**Proteins secreted by DMSO-differentiated human HL-60 neutrophil-like cells in serum-free medium**

Human HL-60 promyelocytic leukemia cells were differentiated into neutrophil-like cells with dimethyl sulfoxide for six days. They were then kept for two hours in serum-free medium without calcium oxalate crystals, and proteins released into the culture supernatant were collected. This untreated secretome serves as the baseline in a study of how neutrophil products affect calcium oxalate kidney-stone crystal formation.

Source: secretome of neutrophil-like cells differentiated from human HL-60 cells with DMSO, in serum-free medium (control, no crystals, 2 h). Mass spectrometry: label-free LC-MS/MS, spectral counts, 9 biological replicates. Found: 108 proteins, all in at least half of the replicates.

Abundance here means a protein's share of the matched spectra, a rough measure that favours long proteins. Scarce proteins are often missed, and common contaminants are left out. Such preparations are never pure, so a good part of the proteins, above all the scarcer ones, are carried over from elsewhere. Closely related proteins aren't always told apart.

LYZ – Lysozyme C	8.6%, annotated in: secreted
TPI1 – Triosephosphate isomerase	4.5%, annotated in: cytoplasm
H2BC12/H2BC12L/H2BC5/… – Histone H2B type 1-K	4.1%, annotated in: nucleus and chromosome
ALDOA/ALDOB – Fructose-bisphosphate aldolase A	3.8%, annotated in: cytoplasm and myofibril
ENO1/ENO3 – Alpha-enolase	3.6%, annotated in: cytoplasm and cell membrane
YWHAZ/YWHAH – 14-3-3 protein zeta/delta	3.5%, annotated in: cytoplasm and melanosome
S100A8 – Protein S100-A8	3.4%, annotated in: secreted and cytoplasm
H4C1 – Histone H4	3.1%, annotated in: nucleus and chromosome
TKT – Transketolase	2.9%
MPO – Myeloperoxidase	2.4%, annotated in: lysosome
MSN/RDX – Moesin	2.3%, annotated in: cell membrane and cytoplasm
LCP1/PLS3 – Plastin-2	2.1%, annotated in: cytoplasm and cytoskeleton
HSPA8/HSPA2 – Heat shock cognate 71 kDa protein	2%, annotated in: cytoplasm and melanosome
P4HB – Protein disulfide-isomerase	1.7%, annotated in: endoplasmic reticulum and melanosome
H1-4/H1-3/H1-2/… – Histone H1.4	1.7%, annotated in: nucleus and chromosome
LDHB – L-lactate dehydrogenase B chain	1.5%, annotated in: cytoplasm and mitochondrion
SH3BGRL3 – SH3 domain-binding glutamic acid-rich-like protein 3	1.5%, annotated in: cytoplasm and cytosol
LDHA/LDHC/LDHAL6A – L-lactate dehydrogenase A chain	1.3%, annotated in: cytoplasm
HSP90AB1/HSP90AB3P – Heat shock protein HSP 90-beta	1.2%, annotated in: cytoplasm and melanosome
H3C1/H3-3A/H3-4/… – Histone H3.1	1.2%, annotated in: nucleus and chromosome
PKM/PKLR – Pyruvate kinase PKM	1.1%, annotated in: cytoplasm and nucleus
ARHGDIB – Rho GDP-dissociation inhibitor 2	1%, annotated in: cytoplasm and cytosol
CAT – Catalase	0.99%, annotated in: peroxisome
YWHAG – 14-3-3 protein gamma	0.96%, annotated in: cytoplasm and cytosol
YWHAB – 14-3-3 protein beta/alpha	0.94%, annotated in: cytoplasm and melanosome
H1-5 – Histone H1.5	0.86%, annotated in: nucleus and chromosome
GPI/SIX5 – Glucose-6-phosphate isomerase	0.86%, annotated in: cytoplasm and secreted
HSPD1 – 60 kDa heat shock protein, mitochondrial	0.85%, annotated in: mitochondrion
PPIAL4E/PPIAL4C/PPIAL4D/… – Peptidyl-prolyl cis-trans isomerase A-like 4E	0.85%, annotated in: cytoplasm
GAPDH – Glyceraldehyde-3-phosphate dehydrogenase	0.83%, annotated in: cytoplasm and cytosol
TALDO1 – Transaldolase	0.82%, annotated in: nucleus and cytoplasm
PGK1/PGK2 – Phosphoglycerate kinase 1	0.8%, annotated in: cytoplasm and cytosol
PFN1 – Profilin-1	0.78%, annotated in: cytoplasm and cytoskeleton
CFL1/DSTN/CFL2 – Cofilin-1	0.73%, annotated in: nucleus and cytoplasm
HSPA5 – Endoplasmic reticulum chaperone BiP	0.72%, annotated in: endoplasmic reticulum and melanosome
HSPA6/HSPA7 – Heat shock 70 kDa protein 6	0.69%
YWHAE – 14-3-3 protein epsilon	0.64%, annotated in: nucleus and cytoplasm
COTL1 – Coactosin-like protein	0.56%, annotated in: cytoplasm and cytoskeleton
TUBB/TUBB3/TUBB6/… – Tubulin beta chain	0.53%, annotated in: cytoplasm and cytoskeleton
ACTN4/ACTN3 – Alpha-actinin-4	0.53%, annotated in: nucleus and cytoplasm
TUBAL3/TUBA1B/TUBA3E/… – Tubulin alpha chain-like 3	0.51%, annotated in: cytoplasm and cytoskeleton
MDH2 – Malate dehydrogenase, mitochondrial	0.46%, annotated in: mitochondrion
CLIC1 – Chloride intracellular channel protein 1	0.45%, annotated in: nucleus and cytoplasm
CAP2/CAP1 – Adenylyl cyclase-associated protein 2	0.44%, annotated in: cell membrane
UBB/UBC/RPS27A/… – Polyubiquitin-B	0.41%, annotated in: cytoplasm and nucleus
MYH9 – Myosin-9	0.41%, annotated in: cytoplasm and cytoskeleton
LMNA – Prelamin-A/C	0.4%, annotated in: nucleus and nucleoplasm
CORO1A – Coronin-1A	0.33%, annotated in: cytoplasm and cytoskeleton
PSMA3 – Proteasome subunit alpha type-3	0.32%, annotated in: cytoplasm and nucleus
S100A9 – Protein S100-A9	0.32%, annotated in: secreted and cytoplasm
S100A4 – Protein S100-A4	0.32%, annotated in: secreted and nucleus
ERP29 – Endoplasmic reticulum resident protein 29	0.31%, annotated in: endoplasmic reticulum and melanosome
HSPE1 – 10 kDa heat shock protein, mitochondrial	0.31%, annotated in: mitochondrion
MDH1 – Malate dehydrogenase, cytoplasmic	0.3%, annotated in: cytoplasm and cytosol
NPM1 – Nucleophosmin	0.3%, annotated in: nucleus and nucleolus
HNRNPA2B1 – Heterogeneous nuclear ribonucleoproteins A2/B1	0.3%, annotated in: nucleus and nucleoplasm
STMN1 – Stathmin	0.29%, annotated in: cytoplasm and cytoskeleton
TPM3/TPM2/TPM1 – Tropomyosin alpha-3 chain	0.29%, annotated in: cytoplasm and cytoskeleton
PEBP1 – Phosphatidylethanolamine-binding protein 1	0.28%, annotated in: cytoplasm
PSMB6 – Proteasome subunit beta type-6	0.27%, annotated in: cytoplasm and nucleus
S100A6 – Protein S100-A6	0.25%, annotated in: nucleus and cytoplasm
RPS3 – Small ribosomal subunit protein uS3	0.25%, annotated in: cytoplasm and nucleus
PPIB – Peptidyl-prolyl cis-trans isomerase B	0.25%, annotated in: virion and endoplasmic reticulum
CALR – Calreticulin	0.25%, annotated in: endoplasmic reticulum and cytoplasm
HSP90AA1/HSP90AA2P/HSP90AB2P – Heat shock protein HSP 90-alpha	0.24%, annotated in: nucleus and cytoplasm
PSMA7/PSMA8 – Proteasome subunit alpha type-7	0.24%, annotated in: cytoplasm and nucleus
EEF2 – Elongation factor 2	0.24%, annotated in: cytoplasm and nucleus
LGALS1 – Galectin-1	0.22%, annotated in: secreted and extracellular space
ACTBL2 – Beta-actin-like protein 2	0.22%, annotated in: cytoplasm and cytoskeleton
MYL12B/MYL12A/MYL9 – Myosin regulatory light chain 12B	0.21%
SERPINB10 – Serpin B10	0.19%, annotated in: nucleus and cytoplasm
EEF1A1/EEF1A2/EEF1A1P5 – Elongation factor 1-alpha 1	0.18%, annotated in: cytoplasm and nucleus
FTL – Ferritin light chain	0.17%, annotated in: cytoplasmic vesicle and autophagosome
SERPINB1 – Leukocyte elastase inhibitor	0.17%, annotated in: secreted and cytoplasm
GSTP1 – Glutathione S-transferase P	0.17%, annotated in: cytoplasm and mitochondrion
TAGLN2 – Transgelin-2	0.16%
ANXA5 – Annexin A5	0.15%
PDIA3 – Protein disulfide-isomerase A3	0.15%, annotated in: endoplasmic reticulum and melanosome
RAC2/RHOQ/RAC3/… – Ras-related C3 botulinum toxin substrate 2	0.15%, annotated in: cytoplasm
PSMA6 – Proteasome subunit alpha type-6	0.15%, annotated in: cytoplasm and nucleus
RPLP2 – Large ribosomal subunit protein P2	0.15%
GMFG/GMFB – Glia maturation factor gamma	0.15%
TNNC2/CALM1/CALM2/… – Troponin C, skeletal muscle	0.14%
PGD – 6-phosphogluconate dehydrogenase, decarboxylating	0.13%, annotated in: cytoplasm
NCL – Nucleolin	0.13%, annotated in: nucleus and nucleolus
PARK7 – Parkinson disease protein 7	0.12%, annotated in: cell membrane and cytoplasm
AK2 – Adenylate kinase 2, mitochondrial	0.12%, annotated in: mitochondrion
PYCARD – Apoptosis-associated speck-like protein containing a CARD	0.12%, annotated in: cytoplasm and inflammasome
PTPN6 – Tyrosine-protein phosphatase non-receptor type 6	0.12%, annotated in: cytoplasm and nucleus
CCT2 – T-complex protein 1 subunit beta	0.11%, annotated in: cytoplasm
HNRNPCL2/HNRNPCL3/HNRNPCL1/… – Heterogeneous nuclear ribonucleoprotein C-like 2	0.11%, annotated in: nucleus
HNRNPD – Heterogeneous nuclear ribonucleoprotein D0	0.11%, annotated in: nucleus and cytoplasm
ARPC1B – Actin-related protein 2/3 complex subunit 1B	0.11%, annotated in: cytoplasm and cytoskeleton
SOD1 – Superoxide dismutase [Cu-Zn]	0.1%, annotated in: cytoplasm and nucleus
PRKCSH – Glucosidase 2 subunit beta	0.099%, annotated in: endoplasmic reticulum
PSMB4 – Proteasome subunit beta type-4	0.099%, annotated in: cytoplasm and nucleus
FLNA – Filamin-A	0.098%, annotated in: cytoplasm and cell cortex
HMGN2 – Non-histone chromosomal protein HMG-17	0.082%, annotated in: nucleus and cytoplasm
WDR1 – WD repeat-containing protein 1	0.079%, annotated in: cytoplasm and cytoskeleton
ANXA1 – Annexin A1	0.071%, annotated in: nucleus and cytoplasm
PRDX1/PRDX4 – Peroxiredoxin-1	0.069%, annotated in: cytoplasm and melanosome
GSN – Gelsolin	0.06%, annotated in: cytoplasm and cytoskeleton
PSAP – Prosaposin	0.059%, annotated in: lysosome and secreted
GNAT3/GNAI2/GNAI3/… – Guanine nucleotide-binding protein G(t) subunit alpha-3	0.057%, annotated in: cytoplasm
MNDA – Myeloid cell nuclear differentiation antigen	0.052%, annotated in: nucleus and cytoplasm
CCT8 – T-complex protein 1 subunit theta	0.051%, annotated in: cytoplasm and cytoskeleton
CTSD – Cathepsin D	0.044%, annotated in: lysosome and melanosome
EEF1B2 – Elongation factor 1-beta	0.039%

Neutrophil granule and antimicrobial proteins such as lysozyme, myeloperoxidase and S100-A8 rank high, together with the myeloid marker MNDA further down. Much of the list is made up of cytosolic and nuclear proteins, including glycolytic enzymes, 14-3-3 proteins, chaperones and histones. This suggests the supernatant also carries material from lysed or damaged cells and is not only classically secreted proteins. Values are each protein's share of the spectra in the sample, not absolute amounts. The nine replicates are technical triplicates of three biological cultures.